Rattus norvegicus Ckmt2 (Creatine kinase S-type, mitochondrial)

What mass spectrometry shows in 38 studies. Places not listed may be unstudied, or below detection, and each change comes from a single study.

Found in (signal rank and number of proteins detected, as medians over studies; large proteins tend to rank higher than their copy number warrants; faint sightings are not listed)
heart left ventricle; #17 of 3000 (6 studies, 1 to 77)
left ventricle; #35 of 5400 (1 study)
heart; #23 of 2100 (13 studies, middle half 20 to 28)
right ventricle; #31 of 3200 (2 studies, 28 to 34)
plantaris muscle; #38 of 1100 (1 study)
muscle; #46 of 1400 (1 study)
gastrocnemius muscle; #27 of 400 (1 study)
skeletal muscle; #68 of 2600 (2 studies, 64 to 73)
heart ventricle; #74 of 2100 (1 study)
tibialis anterior muscle; #45 of 640 (1 study)
right atrium; #140 of 5700 (1 study)
left atrium; #190 of 5600 (1 study)
cochlea; #160 of 2000 (1 study)
cerebrospinal fluid; #220 of 990 (1 study)
kidney; #950 of 4000 (2 studies, 750 to 1200)
lung; #1300 of 7600 (2 studies, 930 to 1700)
atrial cardiomyocytes; #1200 of 4400 (1 study)
brain; #1800 of 2800 (3 studies, 270 to 4500)
spleen; #1800 of 2600 (1 study)
cardiomyocytes; #2600 of 5500 (1 study)

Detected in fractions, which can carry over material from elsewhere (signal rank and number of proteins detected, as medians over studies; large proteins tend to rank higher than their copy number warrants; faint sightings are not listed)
heart, mitochondria; #3 of 790 (1 study)
right ventricle, mitochondria; #20 of 2500 (1 study)

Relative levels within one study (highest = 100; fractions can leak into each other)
right ventricle 100, left ventricle 90, right atrium 23, left atrium 13
heart 100, skeletal muscle 62, brain 12, testis 1, down to lung 1

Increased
1 day of differentiation vs undifferentiated myoblasts, in membrane-enriched fraction of rat L6 myoblast cell line differentiated into myotubes: 1.3× (n=3)
3 days of differentiation vs undifferentiated myoblasts, in membrane-enriched fraction of rat L6 myoblast cell line differentiated into myotubes: 1.7× (n=3)
7-day myotubes vs undifferentiated myoblasts, in membrane-enriched fraction of rat L6 myoblast cell line differentiated into myotubes: 2.9× (n=3)

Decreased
myocardial infarction vs sham operation, 15 days after operation, in heart tissue of rats: 1.6× (n=3)
15 days vs day of myocardial infarction, untreated, in heart tissue of rats: 1.5× (n=3)
Tbx18 transduction vs GFP transduction, in neonatal rat ventricular myocytes in culture: 3.3× (n=5)

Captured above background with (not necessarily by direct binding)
biotinylated (+H2O2) vs non-activated (-H2O2) Cavβ2b-APEX2 pull-down, in streptavidin pull-downs from adult rat cardiomyocytes expressing Cavβ2b-V5-APEX2, treated with biotin-phenol: quantified only in with H2O2 (n=3)

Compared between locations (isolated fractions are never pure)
kidney vs lung, in Rattus norvegicus: 7.6× higher (n=8, technical repeats)
left atrium vs left ventricle, in heart tissue of rats: 6.6× lower (n=3)
liver vs brain, in Rattus norvegicus: 11× lower (n=8, technical repeats)
lung vs kidney, in Rattus norvegicus: 4.1× lower (n=4)
right atrium vs right ventricle, in heart tissue of rats: 4.4× lower (n=3)
leg muscle vs kidney, in Rattus norvegicus: 18× higher (n=4)